Title: Inactive GDSL esterase/lipase-like protein 23 (GLL23) in Arabidopsis thaliana [Q8W4H8]

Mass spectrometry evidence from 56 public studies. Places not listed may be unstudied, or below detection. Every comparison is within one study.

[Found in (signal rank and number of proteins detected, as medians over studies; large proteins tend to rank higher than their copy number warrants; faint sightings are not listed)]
- root: rank 170 of 4800 (7 studies, 88 to 560)
- seedling: rank 200 of 3800 (20 studies, middle half 51 to 510)
- leaf epidermis (Arabidopsis thaliana with Fusarium graminearum): rank 250 of 3600 (1 study)
- whole plant: rank 320 of 4600 (5 studies, 110 to 3000)
- leaf epidermis: rank 280 of 3700 (1 study)
- shoot: rank 330 of 4100 (6 studies, 46 to 620)
- seedling (Arabidopsis thaliana with Actinacidiphila bryophytorum): rank 550 of 2400 (1 study)
- seedling (Arabidopsis thaliana with Actinacidiphila cocklensis): rank 630 of 2400 (1 study)
- rosette: rank 720 of 2700 (4 studies, 400 to 1300)
- seed: rank 710 of 1400 (3 studies, 490 to 810)
- leaf: rank 930 of 1700 (5 studies, 46 to 1600)
- phyllosphere (Methylobacterium extorquens with Arabidopsis thaliana): rank 1100 of 2200 (1 study)

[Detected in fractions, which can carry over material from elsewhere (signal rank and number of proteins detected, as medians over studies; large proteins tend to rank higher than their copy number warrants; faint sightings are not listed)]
- root, plasma membrane: rank 24 of 4800 (1 study)
- hypocotyl, membranes: rank 11 of 910 (1 study)
- leaf, membranes: rank 160 of 2600 (1 study)
- seedling-fungus co-culture, culture medium (Arabidopsis thaliana with Trichoderma harzianum): rank 120 of 560 (1 study)
- seed, monosomes: rank 820 of 6300 (1 study)
- chloroplasts: rank 660 of 3700 (1 study)

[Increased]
- combined high light and chilling stress (72 h) vs control conditions, in Col-0, in rosette leaves of Arabidopsis thaliana Col-0 plants: 1.7x (n=3)
- hypk-1 mutant vs wild type, in leaves of Arabidopsis thaliana plants: 1.8x (n=3)
- 26 h vs 6 h after imbibition, in seeds of Arabidopsis thaliana Col-0: 2.6x (n=3)
- imbibed (48 h) vs after-ripened seeds, monosomal fraction, in seeds of Arabidopsis thaliana accession Col-0: 32x (n=3)
- imbibed (48 h) vs freshly harvested seeds, polysomal fraction, in seeds of Arabidopsis thaliana accession Col-0: 46x (n=3)
- snap33-1 mutant vs wild type, in 12-day-old Arabidopsis thaliana seedlings: 7.8x (n=3)
- var1-1 mutant vs wild type, under cold stress at 12 °C, in whole Arabidopsis thaliana plants: 1.7x (n=3)
- proUBQ10::sfGFP-MfnG (OMY-producing) vs wild type, in shoots of 14-day-old Arabidopsis thaliana seedlings grown on MS Gelzan plates: 3.9x (n=3)
- nitrogen starvation vs control with nitrogen, in Arabidopsis thaliana Col-0 plants: 2.2x (n=4)
- nitrogen starvation vs control with nitrogen, in atg5 knockout, in Arabidopsis thaliana plants: 1.7x (n=4)
- nitrogen starvation vs control with nitrogen, in atg7 knockout, in Arabidopsis thaliana plants: 2.3x (n=4)
- nitrogen starvation vs control with nitrogen, in atg8 nine-gene mutant, in Arabidopsis thaliana plants: 1.8x (n=4)

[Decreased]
- pNHP1 line vs wild type, in leaves of 28-day-old Arabidopsis thaliana plants: 2.4x (n=3)
- Cvi-0 vs Col-0, imbibed seeds, monosomal fraction, in seeds of Arabidopsis thaliana accession Cvi-0 vs seeds of Arabidopsis thaliana accession Col-0: 6.7x (n=3)
- Cvi-0 vs Col-0, imbibed seeds, polysomal fraction, in seeds of Arabidopsis thaliana accession Cvi-0 vs seeds of Arabidopsis thaliana accession Col-0: 20x (n=3)
- carbon starvation vs control with carbon, in atg5 knockout, in Arabidopsis thaliana plants: 3x (n=4)
- carbon starvation vs control with carbon, in atg7 knockout, in Arabidopsis thaliana plants: 2.5x (n=4)
- carbon starvation vs control with carbon, in atg8 nine-gene mutant, in Arabidopsis thaliana plants: 7x (n=4)

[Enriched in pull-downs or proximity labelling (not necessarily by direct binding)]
- SPL-GFP anti-GFP pull-down vs input, in anti-GFP pull-downs from nuclear extracts of induced inflorescences of Arabidopsis thaliana pSPL:SPL-GFP pAP1:AP1-GR ap1 cal plants at 9 days after induction vs nuclear extracts of induced inflorescences of Arabidopsis thaliana pSPL:SPL-GFP pAP1:AP1-GR ap1 cal plants at 9 days after induction: 4.5x (n=4)
- TurboID-YFP-LTI6b pull-down vs untagged rhm1-1 background, in streptavidin pull-downs from biotin-treated rhm1-1 mutant seedlings expressing TurboID-YFP-LTI6b vs streptavidin pull-downs from biotin-treated rhm1-1 mutant seedlings without TurboID construct: quantified only in LTI6b in rhm1-1 (n=3)